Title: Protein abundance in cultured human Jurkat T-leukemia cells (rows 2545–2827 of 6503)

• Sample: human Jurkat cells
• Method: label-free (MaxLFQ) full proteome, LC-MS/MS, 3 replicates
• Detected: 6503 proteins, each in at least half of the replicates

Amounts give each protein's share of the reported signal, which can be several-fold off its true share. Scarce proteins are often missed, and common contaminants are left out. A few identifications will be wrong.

DIAPH2 (Protein diaphanous homolog 2): 36 ppm; SBNO1 (Protein strawberry notch homolog 1): 36 ppm; TTN (Titin): 36 ppm; ARL6IP4 (ADP-ribosylation factor-like protein 6-interacting protein 4): 36 ppm; HSPBP1 (Hsp70-binding protein 1): 36 ppm; GATAD2B (Transcriptional repressor p66-beta): 36 ppm; UBR1 (E3 ubiquitin-protein ligase UBR1): 36 ppm; KIF23 (Kinesin-like protein KIF23): 36 ppm; UBE4B (Ubiquitin conjugation factor E4 B): 36 ppm; TMEM70 (Transmembrane protein 70, mitochondrial): 36 ppm; DPM3 (Dolichol-phosphate mannosyltransferase subunit 3): 36 ppm; ABI1 (Abl interactor 1): 36 ppm; UTP3 (Something about silencing protein 10): 36 ppm; LARP4B (La-related protein 4B): 36 ppm; ADPRS (ADP-ribosylhydrolase ARH3): 36 ppm; ARSK (Arylsulfatase K): 36 ppm; PIKFYVE (1-phosphatidylinositol 3-phosphate 5-kinase): 36 ppm; ERGIC1 (Endoplasmic reticulum-Golgi intermediate compartment protein 1): 36 ppm.
PNO1 (RNA-binding protein PNO1): 36 ppm; TRAPPC4 (Trafficking protein particle complex subunit 4): 36 ppm; KIF14 (Kinesin-like protein KIF14): 36 ppm; FLYWCH2 (FLYWCH family member 2): 36 ppm; FBXW11 (F-box/WD repeat-containing protein 11): 36 ppm; ARL6IP1 (ADP-ribosylation factor-like protein 6-interacting protein 1): 36 ppm; VPS28 (Vacuolar protein sorting-associated protein 28 homolog): 36 ppm; SMG1 (Serine/threonine-protein kinase SMG1): 35 ppm; SUZ12 (Polycomb protein SUZ12): 35 ppm; TARS2 (Threonine--tRNA ligase, mitochondrial): 35 ppm; MRPL17 (Large ribosomal subunit protein bL17m): 35 ppm; ZMYM1 (Zinc finger MYM-type protein 1): 35 ppm; PLEK (Pleckstrin): 35 ppm; VPS53 (Vacuolar protein sorting-associated protein 53 homolog): 35 ppm; PNPO (Pyridoxine-5'-phosphate oxidase): 35 ppm; TMED8 (Protein TMED8): 35 ppm; TRMT1 (tRNA (guanine(26)-N(2))-dimethyltransferase): 35 ppm; WDR26 (WD repeat-containing protein 26): 35 ppm.
GNB2 (Guanine nucleotide-binding protein G(I)/G(S)/G(T) subunit beta-2): 35 ppm; NQO2 (Ribosyldihydronicotinamide dehydrogenase [quinone]): 35 ppm; PCF11 (Pre-mRNA cleavage complex 2 protein Pcf11): 35 ppm; NENF (Neudesin): 35 ppm; PAAF1 (Proteasomal ATPase-associated factor 1): 35 ppm; PAPOLA (Poly(A) polymerase alpha): 35 ppm; NUDT2 (Bis(5'-nucleosyl)-tetraphosphatase [asymmetrical]): 35 ppm; LYRM7 (Complex III assembly factor LYRM7): 35 ppm; TTI1 (TELO2-interacting protein 1 homolog): 35 ppm; LARP4 (La-related protein 4): 35 ppm; MRI1 (Methylthioribose-1-phosphate isomerase): 35 ppm; DIP2B (Disco-interacting protein 2 homolog B): 35 ppm; POLB (DNA polymerase beta): 35 ppm; TOX4 (TOX high mobility group box family member 4): 35 ppm; UBFD1 (Ubiquitin domain-containing protein UBFD1): 35 ppm; PARVG (Gamma-parvin): 35 ppm; ERCC6L (DNA excision repair protein ERCC-6-like): 35 ppm; ASRGL1 (Isoaspartyl peptidase/L-asparaginase): 35 ppm.
ZC3H4 (Zinc finger CCCH domain-containing protein 4): 35 ppm; MRPL16 (Large ribosomal subunit protein uL16m): 35 ppm; UQCR10 (Cytochrome b-c1 complex subunit 9): 35 ppm; TM9SF4 (Transmembrane 9 superfamily member 4): 35 ppm; RBM12B (RNA-binding protein 12B): 35 ppm; FIP1L1 (Pre-mRNA 3'-end-processing factor FIP1): 35 ppm; CD81 (CD81 antigen): 35 ppm; MED1 (Mediator of RNA polymerase II transcription subunit 1): 35 ppm; TOPBP1 (DNA topoisomerase 2-binding protein 1): 34 ppm; C19orf53 (Leydig cell tumor 10 kDa protein homolog): 34 ppm; EIF2B3 (Translation initiation factor eIF2B subunit gamma): 34 ppm; OGFOD1 (Prolyl 3-hydroxylase OGFOD1): 34 ppm; PTPN7 (Tyrosine-protein phosphatase non-receptor type 7): 34 ppm; DPP9 (Dipeptidyl peptidase 9): 34 ppm; MRPL45 (Large ribosomal subunit protein mL45): 34 ppm; SLC25A12 (Electrogenic aspartate/glutamate antiporter SLC25A12, mitochondrial): 34 ppm; PFN2 (Profilin-2): 34 ppm; AKAP8L (A-kinase anchor protein 8-like): 34 ppm.
KNOP1 (Lysine-rich nucleolar protein 1): 34 ppm; MRPL19 (Large ribosomal subunit protein bL19m): 34 ppm; ZNRD2 (Protein ZNRD2): 34 ppm; SMPD4 (Sphingomyelin phosphodiesterase 4): 34 ppm; STRN3 (Striatin-3): 34 ppm; BABAM2 (BRISC and BRCA1-A complex member 2): 34 ppm; MIEN1 (Migration and invasion enhancer 1): 34 ppm; GYS1 (Glycogen [starch] synthase, muscle): 34 ppm; SRCAP (Helicase SRCAP): 34 ppm; NUCKS1 (Nuclear ubiquitous casein and cyclin-dependent kinase substrate 1): 34 ppm; TXNL4A (Thioredoxin-like protein 4A): 34 ppm; FIS1 (Mitochondrial fission 1 protein): 34 ppm; DBR1 (Lariat debranching enzyme): 34 ppm; DCTPP1 (dCTP pyrophosphatase 1): 34 ppm; CRYL1 (Lambda-crystallin homolog): 34 ppm; RIOK1 (Serine/threonine-protein kinase RIO1): 34 ppm; CD247 (T-cell surface glycoprotein CD3 zeta chain): 34 ppm; COPS8 (COP9 signalosome complex subunit 8): 34 ppm.
AAAS (Aladin): 34 ppm; RPE (Ribulose-phosphate 3-epimerase): 34 ppm; POLR2C (DNA-directed RNA polymerase II subunit RPB3): 34 ppm; GNPNAT1 (Glucosamine 6-phosphate N-acetyltransferase): 34 ppm; AK4 (Adenylate kinase 4, mitochondrial): 34 ppm; CDK5RAP2 (CDK5 regulatory subunit-associated protein 2): 34 ppm; UBASH3A (Ubiquitin-associated and SH3 domain-containing protein A): 34 ppm; CDC123 (Translation initiation factor eIF2 assembly protein): 34 ppm; ATP5MF (ATP synthase F(0) complex subunit f, mitochondrial): 34 ppm; AKAP17A (A-kinase anchor protein 17A): 34 ppm; GGPS1 (Geranylgeranyl pyrophosphate synthase): 34 ppm; TUBGCP3 (Gamma-tubulin complex component 3): 34 ppm; ASAH1 (Acid ceramidase): 34 ppm; ZC3H18 (Zinc finger CCCH domain-containing protein 18): 33 ppm; CENPH (Centromere protein H): 33 ppm; ZZEF1 (Zinc finger ZZ-type and EF-hand domain-containing protein 1): 33 ppm; VPS16 (Vacuolar protein sorting-associated protein 16 homolog): 33 ppm; TNPO2 (Transportin-2): 33 ppm.
SUN2 (SUN domain-containing protein 2): 33 ppm; ZC3H7A (Zinc finger CCCH domain-containing protein 7A): 33 ppm; SCRN1 (Secernin-1): 33 ppm; ERI3 (ERI1 exoribonuclease 3): 33 ppm; WASHC2A (WASH complex subunit 2A): 33 ppm; PPIP5K2 (Inositol hexakisphosphate and diphosphoinositol-pentakisphosphate kinase 2): 33 ppm; SNAP29 (Synaptosomal-associated protein 29): 33 ppm; MAP1S (Microtubule-associated protein 1S): 33 ppm; ANLN (Anillin): 33 ppm; ATP6V0D1 (V-type proton ATPase subunit d 1): 33 ppm; NDRG1 (Protein NDRG1): 33 ppm; TMEM106B (Transmembrane protein 106B): 33 ppm; RPP30 (Ribonuclease P protein subunit p30): 33 ppm; TSPYL5 (Testis-specific Y-encoded-like protein 5): 33 ppm; EMC2 (ER membrane protein complex subunit 2): 33 ppm; CARMIL2 (Capping protein, Arp2/3 and myosin-I linker protein 2): 33 ppm; ACY1 (Aminoacylase-1): 33 ppm; DTL (Denticleless protein homolog): 33 ppm.
SEC24D (Protein transport protein Sec24D): 33 ppm; DSN1 (Kinetochore-associated protein DSN1 homolog): 33 ppm; MFGE8 (Lactadherin): 33 ppm; BRAT1 (Integrator complex assembly factor BRAT1): 33 ppm; SNX12 (Sorting nexin-12): 33 ppm; PRKCI (Protein kinase C iota type): 33 ppm; TTC5 (Tetratricopeptide repeat protein 5): 33 ppm; EXOSC9 (Exosome complex component RRP45): 33 ppm; RBBP5 (Retinoblastoma-binding protein 5): 32 ppm; ARHGAP17 (Rho GTPase-activating protein 17): 32 ppm; TMX3 (Protein disulfide-isomerase TMX3): 32 ppm; DHX29 (ATP-dependent RNA helicase DHX29): 32 ppm; MECP2 (Methyl-CpG-binding protein 2): 32 ppm; SDF4 (45 kDa calcium-binding protein): 32 ppm; POLRMT (DNA-directed RNA polymerase, mitochondrial): 32 ppm; AATF (Protein AATF): 32 ppm; CCDC22 (Coiled-coil domain-containing protein 22): 32 ppm; ILK (Scaffold protein ILK): 32 ppm.
DOCK11 (Dedicator of cytokinesis protein 11): 32 ppm; GINS3 (DNA replication complex GINS protein PSF3): 32 ppm; SGPL1 (Sphingosine-1-phosphate lyase 1): 32 ppm; ALDH4A1 (Delta-1-pyrroline-5-carboxylate dehydrogenase, mitochondrial): 32 ppm; ALDH6A1 (Methylmalonate-semialdehyde/malonate-semialdehyde dehydrogenase [acylating], mitochondrial): 32 ppm; TP53I11 (Tumor protein p53-inducible protein 11): 32 ppm; GINS4 (DNA replication complex GINS protein SLD5): 32 ppm; AAMDC (Mth938 domain-containing protein): 32 ppm; PGK2 (Phosphoglycerate kinase 2): 32 ppm; AAK1 (AP2-associated protein kinase 1): 32 ppm; PDPR (Pyruvate dehydrogenase phosphatase regulatory subunit, mitochondrial): 32 ppm; INTS13 (Integrator complex subunit 13): 32 ppm; RABL3 (Rab-like protein 3): 32 ppm; GMPPA (Mannose-1-phosphate guanylyltransferase regulatory subunit alpha): 32 ppm; SLC38A1 (Sodium-coupled neutral amino acid symporter 1): 32 ppm; CUEDC2 (CUE domain-containing protein 2): 32 ppm; IGFBP2 (Insulin-like growth factor-binding protein 2): 32 ppm; GK/GK3 (Glycerol kinase): 31 ppm.
PCCB (Propionyl-CoA carboxylase beta chain, mitochondrial): 31 ppm; PRCP (Lysosomal Pro-X carboxypeptidase): 31 ppm; VPS45 (Vacuolar protein sorting-associated protein 45): 31 ppm; METTL3 (N(6)-adenosine-methyltransferase catalytic subunit METTL3): 31 ppm; HAUS7 (HAUS augmin-like complex subunit 7): 31 ppm; HAX1 (HCLS1-associated protein X-1): 31 ppm; STXBP3 (Syntaxin-binding protein 3): 31 ppm; QRICH1 (Transcriptional regulator QRICH1): 31 ppm; NELFE (Negative elongation factor E): 31 ppm; TDP1 (Tyrosyl-DNA phosphodiesterase 1): 31 ppm; MAPKAPK3 (MAP kinase-activated protein kinase 3): 31 ppm; ARL1 (ADP-ribosylation factor-like protein 1): 31 ppm; BRCC3 (Lys-63-specific deubiquitinase BRCC36): 31 ppm; RAB5B (Ras-related protein Rab-5B): 31 ppm; LIN7C (Protein lin-7 homolog C): 31 ppm; SMYD3 (Histone-lysine N-methyltransferase SMYD3): 31 ppm; MRPL20 (Large ribosomal subunit protein bL20m): 31 ppm; RABEP2 (Rab GTPase-binding effector protein 2): 31 ppm.
NMI (N-myc-interactor): 31 ppm; INTS1 (Integrator complex subunit 1): 31 ppm; ISCU (Iron-sulfur cluster assembly enzyme ISCU): 31 ppm; PALLD (Palladin): 31 ppm; ERCC5 (DNA excision repair protein ERCC-5): 31 ppm; SIT1 (Signaling threshold-regulating transmembrane adapter 1): 31 ppm; NDUFB7 (NADH dehydrogenase [ubiquinone] 1 beta subcomplex subunit 7): 31 ppm; NCOR1 (Nuclear receptor corepressor 1): 31 ppm; DHX37 (Probable ATP-dependent RNA helicase DHX37): 31 ppm; BRK1 (Protein BRICK1): 31 ppm; TMEM126A (Transmembrane protein 126A): 31 ppm; ELMOD2 (ELMO domain-containing protein 2): 31 ppm; MRPL58 (Large ribosomal subunit protein mL62): 31 ppm; IKBKB (Inhibitor of nuclear factor kappa-B kinase subunit beta): 31 ppm; FN3KRP (Ketosamine-3-kinase): 31 ppm; TK1 (Thymidine kinase, cytosolic): 31 ppm; RIOX2 (Ribosomal oxygenase 2): 31 ppm; RRP7A (Ribosomal RNA-processing protein 7 homolog A): 31 ppm.
COPZ1 (Coatomer subunit zeta-1): 31 ppm; NT5DC3 (5'-nucleotidase domain-containing protein 3): 30 ppm; CWC15 (Spliceosome-associated protein CWC15 homolog): 30 ppm; DNASE2 (Deoxyribonuclease-2-alpha): 30 ppm; CHUK (Inhibitor of nuclear factor kappa-B kinase subunit alpha): 30 ppm; PGRMC2 (Membrane-associated progesterone receptor component 2): 30 ppm; NSA2 (Ribosome biogenesis protein NSA2 homolog): 30 ppm; IWS1 (Protein IWS1 homolog): 30 ppm; CDCA8 (Borealin): 30 ppm; MRPL22 (Large ribosomal subunit protein uL22m): 30 ppm; RING1 (E3 ubiquitin-protein ligase RING1): 30 ppm; CD4 (T-cell surface glycoprotein CD4): 30 ppm; STK24 (Serine/threonine-protein kinase 24): 30 ppm; PRAF2 (PRA1 family protein 2): 30 ppm; RACGAP1 (Rac GTPase-activating protein 1): 30 ppm; SBDS (Ribosome maturation protein SBDS): 30 ppm; WDR62 (WD repeat-containing protein 62): 30 ppm; RRAGA/RRAGB (Ras-related GTP-binding protein A): 30 ppm.
GTF2E1 (General transcription factor IIE subunit 1): 30 ppm; DDX51 (ATP-dependent RNA helicase DDX51): 30 ppm; ANKRD28 (Serine/threonine-protein phosphatase 6 regulatory ankyrin repeat subunit A): 30 ppm; PTRHD1 (Putative peptidyl-tRNA hydrolase PTRHD1): 30 ppm; CLPTM1 (Putative lipid scramblase CLPTM1): 30 ppm; NDUFV3 (NADH dehydrogenase [ubiquinone] flavoprotein 3, mitochondrial): 30 ppm; STAT5B (Signal transducer and activator of transcription 5B): 30 ppm; MED17 (Mediator of RNA polymerase II transcription subunit 17): 30 ppm; SORT1 (Sortilin): 30 ppm; HAUS1 (HAUS augmin-like complex subunit 1): 30 ppm; RRP8 (Ribosomal RNA-processing protein 8): 30 ppm; AP2S1 (AP-2 complex subunit sigma): 30 ppm; AVL9 (Late secretory pathway protein AVL9 homolog): 30 ppm; NDUFAF4 (NADH dehydrogenase [ubiquinone] 1 alpha subcomplex assembly factor 4): 30 ppm; VPS11 (Vacuolar protein sorting-associated protein 11 homolog): 30 ppm; BCKDHB (2-oxoisovalerate dehydrogenase subunit beta, mitochondrial): 30 ppm; LSG1 (Large subunit GTPase 1 homolog): 30 ppm; MT-CO1 (Cytochrome c oxidase subunit 1): 30 ppm.
INTS3 (Integrator complex subunit 3): 30 ppm; CENPC (Centromere protein C): 30 ppm; AK3 (GTP:AMP phosphotransferase AK3, mitochondrial): 30 ppm; ERGIC3 (Endoplasmic reticulum-Golgi intermediate compartment protein 3): 30 ppm; RRS1 (Ribosome biogenesis regulatory protein homolog): 30 ppm; STAMBP (STAM-binding protein): 30 ppm; BUD13 (BUD13 homolog): 30 ppm; TERF2 (Telomeric repeat-binding factor 2): 29 ppm; BPTF (Nucleosome-remodeling factor subunit BPTF): 29 ppm; USP3 (Ubiquitin carboxyl-terminal hydrolase 3): 29 ppm; ANKRD17 (Ankyrin repeat domain-containing protein 17): 29 ppm; PPFIA1 (Liprin-alpha-1): 29 ppm; ACADSB (Short/branched chain specific acyl-CoA dehydrogenase, mitochondrial): 29 ppm; EXOC3 (Exocyst complex component 3): 29 ppm; MRPS28 (Small ribosomal subunit protein bS1m): 29 ppm; RBM42 (RNA-binding protein 42): 29 ppm; DBT (Lipoamide acyltransferase component of branched-chain alpha-keto acid dehydrogenase complex, mitochondrial): 29 ppm; WAC (WW domain-containing adapter protein with coiled-coil): 29 ppm.
PRMT3 (Protein arginine N-methyltransferase 3): 29 ppm; POLR3B (DNA-directed RNA polymerase III subunit RPC2): 29 ppm; ARFGAP2 (ADP-ribosylation factor GTPase-activating protein 2): 29 ppm; VAMP3 (Vesicle-associated membrane protein 3): 29 ppm; SMN1 (Survival motor neuron protein): 29 ppm; ZNF622 (Cytoplasmic 60S subunit biogenesis factor ZNF622): 29 ppm; SAP30 (Histone deacetylase complex subunit SAP30): 29 ppm; RFT1 (Man(5)GlcNAc(2)-PP-dolichol translocation protein RFT1): 29 ppm; ARHGEF18 (Rho guanine nucleotide exchange factor 18): 29 ppm; KIAA1143 (Uncharacterized protein KIAA1143): 29 ppm; XPO4 (Exportin-4): 29 ppm; DCP1A (mRNA-decapping enzyme 1A): 29 ppm; GALE (UDP-glucose 4-epimerase): 29 ppm; CETN2 (Centrin-2): 29 ppm; STK38L (Serine/threonine-protein kinase 38-like): 29 ppm; MRPS30 (Large ribosomal subunit protein mL65): 29 ppm; CEP55 (Centrosomal protein of 55 kDa): 29 ppm; PDXP (Chronophin): 29 ppm.
DDX55 (ATP-dependent RNA helicase DDX55): 29 ppm; MON2 (Protein MON2 homolog): 29 ppm; POLR1D (DNA-directed RNA polymerases I and III subunit RPAC2): 29 ppm; TRMT61A (tRNA (adenine(58)-N(1))-methyltransferase catalytic subunit TRMT61A): 29 ppm; BAG5 (BAG family molecular chaperone regulator 5): 29 ppm; RAB27A (Ras-related protein Rab-27A): 29 ppm; DNAAF10 (Dynein axonemal assembly factor 10): 29 ppm; ABCC4 (ATP-binding cassette sub-family C member 4): 29 ppm; ABCF3 (ATP-binding cassette sub-family F member 3): 29 ppm; L2HGDH (L-2-hydroxyglutarate dehydrogenase, mitochondrial): 29 ppm; HERC4 (Probable E3 ubiquitin-protein ligase HERC4): 29 ppm; PIP4K2A (Phosphatidylinositol 5-phosphate 4-kinase type-2 alpha): 29 ppm; AP3M1 (AP-3 complex subunit mu-1): 29 ppm.